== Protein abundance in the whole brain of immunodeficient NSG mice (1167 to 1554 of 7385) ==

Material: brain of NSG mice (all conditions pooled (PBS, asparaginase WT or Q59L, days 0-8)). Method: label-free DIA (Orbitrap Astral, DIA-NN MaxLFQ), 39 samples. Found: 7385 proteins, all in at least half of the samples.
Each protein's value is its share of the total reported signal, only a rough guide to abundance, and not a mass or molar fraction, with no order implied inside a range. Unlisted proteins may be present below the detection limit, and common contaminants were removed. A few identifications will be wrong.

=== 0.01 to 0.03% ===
symbol	accession	description
Ablim1	Q8K4G5	Actin-binding LIM protein 1
Acad9	Q8JZN5	Complex I assembly factor ACAD9, mitochondrial
Acadvl	P50544	Very long-chain specific acyl-CoA dehydrogenase, mitochondrial
Acat3	Q80X81	Acetyl-Coenzyme A acetyltransferase 3
Aco1	P28271	Cytoplasmic aconitate hydratase
Acot2	Q9QYR9	Acyl-coenzyme A thioesterase 2, mitochondrial
Acot9	Q9R0X4	Acyl-coenzyme A thioesterase 9, mitochondrial
Actn2	Q9JI91	Alpha-actinin-2
Actr3b	Q641P0	Actin-related protein 3B
Acy1	Q99JW2	Aminoacylase-1
Adap1	E9PY16	ArfGAP with dual PH domains 1
Adi1	Q99JT9	Acireductone dioxygenase
Adk	P55264	Adenosine kinase
Ado	Q6PDY2	2-aminoethanethiol dioxygenase
Afdn	Q9QZQ1	Afadin
Afg2a	Q3UMC0	ATPase family gene 2 protein homolog A
Agfg1	Q8K2K6	Arf-GAP domain and FG repeat-containing protein 1
Agl	F8VPN4	Glycogen debranching enzyme
Agpat1	O35083	1-acyl-sn-glycerol-3-phosphate acyltransferase alpha
Agpat3	Q9D517	1-acyl-sn-glycerol-3-phosphate acyltransferase gamma
Agpat4	Q8K4X7	1-acyl-sn-glycerol-3-phosphate acyltransferase delta
Aip	O08915	AH receptor-interacting protein
Akap5	D3YVF0	A-kinase anchor protein 5
Aldh1b1	Q9CZS1	Aldehyde dehydrogenase X, mitochondrial
Aldh4a1	Q8CHT0	Delta-1-pyrroline-5-carboxylate dehydrogenase, mitochondrial
Alg2	Q9DBE8	Alpha-1,3/1,6-mannosyltransferase ALG2
Alyref	O08583	THO complex subunit 4
Ampd2	Q9DBT5	AMP deaminase 2
Ank1	Q02357	Ankyrin-1
Ap3d1	O54774	AP-3 complex subunit delta-1
Ap3m2	Q8R2R9	AP-3 complex subunit mu-2
Apeh	Q8R146	Acylamino-acid-releasing enzyme
Apex1	P28352	DNA repair nuclease/redox regulator APEX1
Api5	O35841	Apoptosis inhibitor 5
Appl1	Q8K3H0	DCC-interacting protein 13-alpha
Arhgap35	Q91YM2	Rho GTPase-activating protein 35
Arhgef2	Q60875	Rho guanine nucleotide exchange factor 2
Armc10	Q9D0L7	Armadillo repeat-containing protein 10
Arpp19	P56212	cAMP-regulated phosphoprotein 19
Arrb1	Q8BWG8	Beta-arrestin-1
Asap1	Q9QWY8	Arf-GAP with SH3 domain, ANK repeat and PH domain-containing protein 1
Asb6	Q91ZU1	Ankyrin repeat and SOCS box protein 6
Atad1	Q9D5T0	Outer mitochondrial transmembrane helix translocase
Atp4a	Q64436	Potassium-transporting ATPase alpha chain 1
Atp6v0c	P63082	V-type proton ATPase 16 kDa proteolipid subunit c
Atxn10	P28658	Ataxin-10
Brk1	Q91VR8	Protein BRICK1
Brsk1	Q5RJI5	Serine/threonine-protein kinase BRSK1
C3	P01027	Complement C3
Ca1	P13634	Carbonic anhydrase 1
Cacybp	Q9CXW3	Calcyclin-binding protein
Camk1	Q91YS8	Calcium/calmodulin-dependent protein kinase type 1
Capn2	O08529	Calpain-2 catalytic subunit
Capns1	O88456	Calpain small subunit 1
Caprin1	Q60865	Caprin-1
Capza1	P47753	F-actin-capping protein subunit alpha-1
Cask	O70589	Peripheral plasma membrane protein CASK
Cat	P24270	Catalase
Cbr3	Q8K354	Carbonyl reductase [NADPH] 3
Cbx3	P23198	Chromobox protein homolog 3
Cd200	O54901	OX-2 membrane glycoprotein
Cd82	P40237	CD82 antigen
Cdc37	Q61081	Hsp90 co-chaperone Cdc37
Cdc42bpa	Q3UU96	Serine/threonine-protein kinase MRCK alpha
Cdh2	P15116	Cadherin-2
Chchd2	Q9D1L0	Coiled-coil-helix-coiled-coil-helix domain-containing protein 2
Ckap5	A2AGT5	Cytoskeleton-associated protein 5
Clip2	Q9Z0H8	CAP-Gly domain-containing linker protein 2
Clpp	O88696	ATP-dependent Clp protease proteolytic subunit, mitochondrial
Cmpk2	Q3U5Q7	UMP-CMP kinase 2, mitochondrial
Cnn3	Q9DAW9	Calponin-3
Cntfr	O88507	Ciliary neurotrophic factor receptor subunit alpha
Col4a2	P08122	Collagen alpha-2(IV) chain
Copb1	Q9JIF7	Coatomer subunit beta
Copb2	O55029	Coatomer subunit beta'
Cpne3	Q8BT60	Copine-3
Cpsf6	Q6NVF9	Cleavage and polyadenylation specificity factor subunit 6
Crat	P47934	Carnitine O-acetyltransferase
Crtc1	Q68ED7	CREB-regulated transcription coactivator 1
Csde1	Q91W50	Cold shock domain-containing protein E1
Csnk2a2	O54833	Casein kinase II subunit alpha'
Csnk2b	P67871	Casein kinase II subunit beta
Cul4a	Q3TCH7	Cullin-4A
Cygb	Q9CX80	Cytoglobin
Dbt	P53395	Lipoamide acyltransferase component of branched-chain alpha-keto acid dehydrogenase complex, mitochondrial
Dcps	Q9DAR7	m7GpppX diphosphatase
Ddah2	Q99LD8	Putative hydrolase DDAH2
Ddx1	Q91VR5	ATP-dependent RNA helicase DDX1
Ddx19a	Q61655	ATP-dependent RNA helicase DDX19A
Ddx3x	Q62167	ATP-dependent RNA helicase DDX3X
Ddx6	P54823	Probable ATP-dependent RNA helicase DDX6
Dhrs1	Q99L04	Dehydrogenase/reductase SDR family member 1
Dhx9	O70133	ATP-dependent RNA helicase A
Dip2b	Q3UH60	Disco-interacting protein 2 homolog B
Dip2c	E9PWR4	Disco interacting protein 2 homolog C
Diras1	Q91Z61	GTP-binding protein Di-Ras1
Dlgap3	Q6PFD5	Disks large-associated protein 3
Dnaja3	Q99M87	DnaJ homolog subfamily A member 3, mitochondrial
Dnajb2	Q9QYI5	DnaJ homolog subfamily B member 2
Dnajc16	Q80TN4	DnaJ homolog subfamily C member 16
Dnajc25	A2ALW5	DnaJ homolog subfamily C member 25
Dnajc3	Q91YW3	DnaJ homolog subfamily C member 3
Dpp3	Q99KK7	Dipeptidyl peptidase 3
Drg2	Q9QXB9	Developmentally-regulated GTP-binding protein 2
Dync1i1	O88485	Cytoplasmic dynein 1 intermediate chain 1
Dync1i2	O88487	Cytoplasmic dynein 1 intermediate chain 2
Echdc1	Q9D9V3	Ethylmalonyl-CoA decarboxylase
Eif2s2	Q99L45	Eukaryotic translation initiation factor 2 subunit 2
Eif3a	P23116	Eukaryotic translation initiation factor 3 subunit A
Eif3b	Q8JZQ9	Eukaryotic translation initiation factor 3 subunit B
Eif3j1/Eif3j2	Q3UGC7	Eukaryotic translation initiation factor 3 subunit J-A
Eif3k	Q9DBZ5	Eukaryotic translation initiation factor 3 subunit K
Eif3l	Q8QZY1	Eukaryotic translation initiation factor 3 subunit L
Eif5a	P63242	Eukaryotic translation initiation factor 5A-1
Eipr1	Q8K0G5	EARP and GARP complex-interacting protein 1
Elavl4	Q61701	ELAV-like protein 4
Eml2	Q7TNG5	Echinoderm microtubule-associated protein-like 2
Eprs1	Q8CGC7	Bifunctional glutamate/proline--tRNA ligase
Eps15l1	Q60902	Epidermal growth factor receptor substrate 15-like 1
Ethe1	Q9DCM0	Persulfide dioxygenase ETHE1, mitochondrial
Fam136a	Q9CR98	Protein FAM136A
Farp1	F8VPU2	FERM, ARHGEF and pleckstrin domain-containing protein 1
Fga	E9PV24	Fibrinogen alpha chain
Fgb	Q8K0E8	Fibrinogen beta chain
Fgg	Q8VCM7	Fibrinogen gamma chain
Flot1	O08917	Flotillin-1
Fn3k	Q9ER35	Fructosamine-3-kinase
Fxr1	Q61584	RNA-binding protein FXR1
G3bp2	P97379	Ras GTPase-activating protein-binding protein 2
Gabbr2	Q80T41	Gamma-aminobutyric acid type B receptor subunit 2
Gad2	P48320	Glutamate decarboxylase 2
Gak	Q99KY4	Cyclin-G-associated kinase
Gars1	Q9CZD3	Glycine--tRNA ligase
Gcdh	Q60759	Glutaryl-CoA dehydrogenase, mitochondrial
Gclc	P97494	Glutamate--cysteine ligase catalytic subunit
Gid8	Q9D7M1	Glucose-induced degradation protein 8 homolog
Git1	Q68FF6	ARF GTPase-activating protein GIT1
Gk	Q64516	Glycerol kinase
Glrx	Q9QUH0	Glutaredoxin-1
Gmppb	Q8BTZ7	Mannose-1-phosphate guanylyltransferase catalytic subunit beta
Gmpr	Q9DCZ1	GMP reductase 1
Gpr37l1	Q99JG2	G-protein coupled receptor 37-like 1
Gria1	P23818	Glutamate receptor 1
Gripap1	Q8VD04	GRIP1-associated protein 1
Grk2	Q99MK8	Beta-adrenergic receptor kinase 1
Grm2	Q14BI2	Metabotropic glutamate receptor 2
Grpel1	Q99LP6	GrpE protein homolog 1, mitochondrial
Gspt1	Q8R050	Eukaryotic peptide chain release factor GTP-binding subunit ERF3A
Gstk1	Q9DCM2	Glutathione S-transferase kappa 1
Gucy1b1	O54865	Guanylate cyclase soluble subunit beta-1
Hacd3	Q8K2C9	Very-long-chain (3R)-3-hydroxyacyl-CoA dehydratase 3
Hapln2	Q9ESM3	Hyaluronan and proteoglycan link protein 2
Hars1	Q61035	Histidine--tRNA ligase, cytoplasmic
Hdlbp	Q8VDJ3	Vigilin
Hebp1	Q9R257	Heme-binding protein 1
Hecw1	Q8K4P8	E3 ubiquitin-protein ligase HECW1
Hexb	P20060	Beta-hexosaminidase subunit beta
Hgs	Q99LI8	Hepatocyte growth factor-regulated tyrosine kinase substrate
Hmox2	O70252	Heme oxygenase 2
Hnrnpr	Q8VHM5	Heterogeneous nuclear ribonucleoprotein Q
Hsd17b12	O70503	Very-long-chain 3-oxoacyl-CoA reductase
Hsd17b8	P50171	(3R)-3-hydroxyacyl-CoA dehydrogenase
Hsdl1	Q8BTX9	Inactive hydroxysteroid dehydrogenase-like protein 1
Ilf3	Q9Z1X4	Interleukin enhancer-binding factor 3
Impact	O55091	Protein IMPACT
Ipo5	Q8BKC5	Importin-5
Ipo7	Q9EPL8	Importin-7
Irgq	Q8VIM9	Immunity-related GTPase family Q protein
Isca2	Q9DCB8	Iron-sulfur cluster assembly 2 homolog, mitochondrial
Isoc2a	P85094	Isochorismatase domain-containing protein 2A
Itpka	Q8R071	Inositol-trisphosphate 3-kinase A
Jam3	Q9D8B7	Junctional adhesion molecule C
Kars1	Q99MN1	Lysine--tRNA ligase
Kbtbd11	Q8BNW9	Kelch repeat and BTB domain-containing protein 11
Kctd12	Q6WVG3	BTB/POZ domain-containing protein KCTD12
Kif5b	Q61768	Kinesin-1 heavy chain
Kif5c	P28738	Kinesin heavy chain isoform 5C
Klc1	O88447	Kinesin light chain 1
Klc4	Q9DBS5	Kinesin light chain 4
Kng1	O08677	Kininogen-1
Kpna3	O35344	Importin subunit alpha-4
Krit1	Q6S5J6	Krev interaction trapped protein 1
Krt19	P19001	Keratin, type I cytoskeletal 19
Lcmt1	A2RTH5	Leucine carboxyl methyltransferase 1
Lgi3	Q8K406	Leucine-rich repeat LGI family member 3
Lnpk	Q7TQ95	Endoplasmic reticulum junction formation protein lunapark
Lrfn5	Q8BXA0	Leucine-rich repeat and fibronectin type-III domain-containing protein 5
Lypla1	P97823	Acyl-protein thioesterase 1
Macroh2a2	Q8CCK0	Core histone macro-H2A.2
Map1s	Q8C052	Microtubule-associated protein 1S
Mcu	Q3UMR5	Calcium uniporter protein, mitochondrial
Mgst3	Q9CPU4	Glutathione S-transferase 3, mitochondrial
Micu3	Q9CTY5	Calcium uptake protein 3, mitochondrial
Mink1	Q9JM52	Misshapen-like kinase 1
Mlf2	Q99KX1	Myeloid leukemia factor 2
Mmut	P16332	Methylmalonyl-CoA mutase, mitochondrial
Mpi	Q924M7	Mannose-6-phosphate isomerase
Mpp1	P70290	55 kDa erythrocyte membrane protein
Mtarc2	Q922Q1	Mitochondrial amidoxime reducing component 2
Mtdh	Q80WJ7	Protein LYRIC
Mtfp1	Q9CRB8	Mitochondrial fission process protein 1
Mthfd1	Q922D8	C-1-tetrahydrofolate synthase, cytoplasmic
Mthfd1l	Q3V3R1	Monofunctional C1-tetrahydrofolate synthase, mitochondrial
Mtmr1	Q9Z2C4	Phosphatidylinositol-3-phosphate phosphatase MTMR1
Mtmr9	Q9Z2D0	Myotubularin-related protein 9
Mtx2	O88441	Metaxin-2
Mug1	P28665	Murinoglobulin-1
Mydgf	Q9CPT4	Myeloid-derived growth factor
Myo6	Q64331	Unconventional myosin-VI
Naxd	Q9CZ42	ATP-dependent (S)-NAD(P)H-hydrate dehydratase
Nckipsd	Q9ESJ4	NCK-interacting protein with SH3 domain
Ncs1	Q8BNY6	Neuronal calcium sensor 1
Nkapd1	E9PUQ3	NKAP domain containing 1
Nlgn2	Q69ZK9	Neuroligin-2
Nlgn3	Q8BYM5	Neuroligin-3
Nmt2	O70311	Glycylpeptide N-tetradecanoyltransferase 2
Nol3	Q9D1X0	Nucleolar protein 3
Nptx1	Q62443	Neuronal pentraxin-1
Nrxn1	Q9CS84	Neurexin-1
Nrxn3	Q6P9K9	Neurexin-3
Nucb1	Q02819	Nucleobindin-1
Numbl	O08919	Numb-like protein
Nup93	Q8BJ71	Nuclear pore complex protein Nup93
Nxn	P97346	Nucleoredoxin
Ogt	Q8CGY8	UDP-N-acetylglucosamine--peptide N-acetylglucosaminyltransferase 110 kDa subunit
Olfm1	O88998	Noelin
Pacs1	Q8K212	Phosphofurin acidic cluster sorting protein 1
Paics	Q9DCL9	Bifunctional phosphoribosylaminoimidazole carboxylase/phosphoribosylaminoimidazole succinocarboxamide synthetase
Pcca	Q91ZA3	Propionyl-CoA carboxylase alpha chain, mitochondrial
Pck2	Q8BH04	Phosphoenolpyruvate carboxykinase [GTP], mitochondrial
Pclo	Q9QYX7	Protein piccolo
Pcnp	Q6P8I4	PEST proteolytic signal-containing nuclear protein
Pcyt2	Q922E4	Ethanolamine-phosphate cytidylyltransferase
Pdcd5	P56812	Programmed cell death protein 5
Pdcd6	P12815	Programmed cell death protein 6
Pdcd6ip	Q9WU78	Programmed cell death 6-interacting protein
Pde12	Q3TIU4	2',5'-phosphodiesterase 12
Pdia6	Q922R8	Protein disulfide-isomerase A6
Pdk1	Q8BFP9	[Pyruvate dehydrogenase (acetyl-transferring)] kinase isozyme 1, mitochondrial
Pfas	Q5SUR0	Phosphoribosylformylglycinamidine synthase
Pfdn1	Q9CWM4	Prefoldin subunit 1
Pfdn2	O70591	Prefoldin subunit 2
Picalm	Q7M6Y3	Phosphatidylinositol-binding clathrin assembly protein
Pitpnm1	O35954	Membrane-associated phosphatidylinositol transfer protein 1
Plxna4	Q80UG2	Plexin-A4
Plxnc1	Q9QZC2	Plexin-C1
Pnp	P23492	Purine nucleoside phosphorylase
Por	P37040	NADPH--cytochrome P450 reductase
Ppfia3	P60469	Liprin-alpha-3
Ppm1a	P49443	Protein phosphatase 1A
Ppp3cb	P48453	Serine/threonine-protein phosphatase 2B catalytic subunit beta isoform
Prep	Q9QUR6	Prolyl endopeptidase
Prkacb	P68181	cAMP-dependent protein kinase catalytic subunit beta
Prkar1a	Q9DBC7	cAMP-dependent protein kinase type I-alpha regulatory subunit
Prkar2b	P31324	cAMP-dependent protein kinase type II-beta regulatory subunit
Prkcsh	O08795	Glucosidase 2 subunit beta
Prpsap2	Q8R574	Phosphoribosyl pyrophosphate synthase-associated protein 2
Psma2	P49722	Proteasome subunit alpha type-2
Psmc1	P62192	26S proteasome regulatory subunit 4
Psmd1	Q3TXS7	26S proteasome non-ATPase regulatory subunit 1
Psmd11	Q8BG32	26S proteasome non-ATPase regulatory subunit 11
Psmd12	Q9D8W5	26S proteasome non-ATPase regulatory subunit 12
Psmd13	Q9WVJ2	26S proteasome non-ATPase regulatory subunit 13
Psmd3	P14685	26S proteasome non-ATPase regulatory subunit 3
Psmd7	P26516	26S proteasome non-ATPase regulatory subunit 7
Pspc1	Q8R326	Paraspeckle component 1
Rab39b	Q8BHC1	Ras-related protein Rab-39B
Rab3gap1	Q80UJ7	Rab3 GTPase-activating protein catalytic subunit
Rab3gap2	Q8BMG7	Rab3 GTPase-activating protein non-catalytic subunit
Rab4b	Q91ZR1	Ras-related protein Rab-4B
Rabgap1	A2AWA9	Rab GTPase-activating protein 1
Rheb	Q921J2	GTP-binding protein Rheb
Rhot1	Q8BG51	Mitochondrial Rho GTPase 1
Rnf14	Q9JI90	E3 ubiquitin-protein ligase RNF14
Rnf214	Q8BFU3	RING finger protein 214
Rnmt	Q9D0L8	mRNA cap guanine-N(7) methyltransferase
Rnps1	Q99M28	RNA-binding protein with serine-rich domain 1
Rock2	P70336	Rho-associated protein kinase 2
Rph3a	P47708	Rabphilin-3A
Rpl10	Q6ZWV3	Large ribosomal subunit protein uL16
Rpl23	P62830	Large ribosomal subunit protein uL14
Rpl35a	O55142	Large ribosomal subunit protein eL33
Rpn1	Q91YQ5	Dolichyl-diphosphooligosaccharide--protein glycosyltransferase subunit 1
Rpn2	Q9DBG6	Dolichyl-diphosphooligosaccharide--protein glycosyltransferase subunit 2
Ruvbl1	P60122	RuvB-like 1
Sacs	Q9JLC8	Sacsin
Sbf1	Q6ZPE2	Myotubularin-related protein 5
Scai	Q8C8N2	Protein SCAI
Scamp1	Q8K021	Secretory carrier-associated membrane protein 1
Scn2a	B1AWN6	Sodium channel protein type 2 subunit alpha
Sec14l2	Q99J08	SEC14-like protein 2
Sec31a	Q3UPL0	Protein transport protein Sec31A
Serpinb6	Q60854	Serpin B6
Sfxn1	Q99JR1	Sideroflexin-1
Sh3bgrl	Q9JJU8	Adapter Sh3bgrl
Shank2	Q80Z38	SH3 and multiple ankyrin repeat domains protein 2
Shank3	Q4ACU6	SH3 and multiple ankyrin repeat domains protein 3
Sik3	Q6P4S6	Serine/threonine-protein kinase SIK3
Slc16a1	P53986	Monocarboxylate transporter 1
Slc25a18	Q9DB41	Mitochondrial glutamate carrier 2
Slc30a3	P97441	Probable proton-coupled zinc antiporter SLC30A3
Slc4a10	Q5DTL9	Sodium-driven chloride bicarbonate exchanger
Smap1	Q91VZ6	Stromal membrane-associated protein 1
Snd1	Q78PY7	Staphylococcal nuclease domain-containing protein 1
Snph	Q80U23	Syntaphilin
Snrnp200	Q6P4T2	U5 small nuclear ribonucleoprotein 200 kDa helicase
Snx1	Q9WV80	Sorting nexin-1
Snx27	Q3UHD6	Sorting nexin-27
Snx3	O70492	Sorting nexin-3
Snx6	Q6P8X1	Sorting nexin-6
Sorbs2	Q3UTJ2	Sorbin and SH3 domain-containing protein 2
Sparcl1	P70663	SPARC-like protein 1
Spr	Q64105	Sepiapterin reductase
Sptb	P15508	Spectrin beta chain, erythrocytic
Srsf4	Q8VE97	Serine/arginine-rich splicing factor 4
Ssb	P32067	Lupus La protein homolog
Stam	P70297	Signal transducing adapter molecule 1
Stard10	Q9JMD3	START domain-containing protein 10
Sugt1	Q9CX34	Protein SGT1 homolog
Sult4a1	P63046	Sulfotransferase 4A1
Svip	Q3UZP4	Small VCP/p97-interacting protein
Syngap1	F6SEU4	Ras/Rap GTPase-activating protein SynGAP
Syt7	Q9R0N7	Synaptotagmin-7
Tagln2	Q9WVA4	Transgelin-2
Tecr	Q9CY27	Very-long-chain enoyl-CoA reductase
Timm44	O35857	Mitochondrial import inner membrane translocase subunit TIM44
Tmem126a	Q9D8Y1	Transmembrane protein 126A
Tmod2	Q9JKK7	Tropomodulin-2
Tmx4	Q8C0L0	Thioredoxin-related transmembrane protein 4
Tnks1bp1	P58871	182 kDa tankyrase-1-binding protein
Tpp1	O89023	Tripeptidyl-peptidase 1
Tppp3	Q9CRB6	Tubulin polymerization-promoting protein family member 3
Trappc3	O55013	Trafficking protein particle complex subunit 3
Tsc22d4	Q9EQN3	TSC22 domain family protein 4
Tsr2	Q8C8T8	Pre-rRNA-processing protein TSR2 homolog
U2af2	P26369	Splicing factor U2AF 65 kDa subunit
Ube2o	Q6ZPJ3	(E3-independent) E2 ubiquitin-conjugating enzyme UBE2O
Ube3a	O08759	Ubiquitin-protein ligase E3A
Ubqln1	Q8R317	Ubiquilin-1
Upf1	Q9EPU0	Regulator of nonsense transcripts 1
Uso1	Q9Z1Z0	General vesicular transport factor p115
Usp14	Q9JMA1	Ubiquitin carboxyl-terminal hydrolase 14
Vamp1	Q62442	Vesicle-associated membrane protein 1
Vars1	Q9Z1Q9	Valine--tRNA ligase
Vbp1	P61759	Prefoldin subunit 3
Vcl	Q64727	Vinculin
Vps13c	Q8BX70	Intermembrane lipid transfer protein VPS13C
Vps29	Q9QZ88	Vacuolar protein sorting-associated protein 29
Wars1	P32921	Tryptophan--tRNA ligase, cytoplasmic
Wasl	Q91YD9	Actin nucleation-promoting factor WASL
Wdr37	Q8CBE3	WD repeat-containing protein 37
Wipf3	P0C7L0	WAS/WASL-interacting protein family member 3
Wipi2	Q80W47	WD repeat domain phosphoinositide-interacting protein 2
Wnk3	Q80XP9	Serine/threonine-protein kinase WNK3
Xpnpep1	Q6P1B1	Xaa-Pro aminopeptidase 1
Yars1	Q91WQ3	Tyrosine--tRNA ligase, cytoplasmic
Zyx	Q62523	Zyxin

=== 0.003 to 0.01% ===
gene	accession	protein
Acsf2	Q8VCW8	Medium-chain acyl-CoA ligase ACSF2, mitochondrial
Adsl	P54822	Adenylosuccinate lyase
Agap2	Q3UHD9	Arf-GAP with GTPase, ANK repeat and PH domain-containing protein 2
Araf	P04627	Serine/threonine-protein kinase A-Raf
Arhgef7	Q9ES28	Rho guanine nucleotide exchange factor 7
BC034090	A0A087WP46	cDNA sequence BC034090
Blvrb	Q923D2	Flavin reductase (NADPH)
Cpt2	P52825	Carnitine O-palmitoyltransferase 2, mitochondrial
Cryl1	Q99KP3	Lambda-crystallin homolog
Cspg5	Q71M36	Chondroitin sulfate proteoglycan 5
Cul5	Q9D5V5	Cullin-5
Dtna	Q9D2N4	Dystrobrevin alpha
Erc2	Q6PH08	ERC protein 2
Ezr	P26040	Ezrin
Fahd2a	Q3TC72	Oxaloacetate tautomerase Fahd2a, mitochondrial
Gas7	Q60780	Growth arrest-specific protein 7
Llgl1	Q80Y17	Lethal(2) giant larvae protein homolog 1
Nf1	Q04690	Neurofibromin
Pde1a	Q61481	Dual specificity calcium/calmodulin-dependent 3',5'-cyclic nucleotide phosphodiesterase 1A
Psap	Q61207	Prosaposin
Puf60	Q3UEB3	Poly(U)-binding-splicing factor PUF60
Rasal1	Q9Z268	RasGAP-activating-like protein 1
Rmdn3	Q3UJU9	Regulator of microtubule dynamics protein 3
Rpl30	P62889	Large ribosomal subunit protein eL30
Slc17a6	Q8BLE7	Vesicular glutamate transporter 2
Snx4	Q91YJ2	Sorting nexin-4
Syn3	Q8JZP2	Synapsin-3
Timm10	P62073	Mitochondrial import inner membrane translocase subunit Tim10
Tsc22d1	P62500	TSC22 domain family protein 1
Vps4b	P46467	Vacuolar protein sorting-associated protein 4B
Xpo7	Q9EPK7	Exportin-7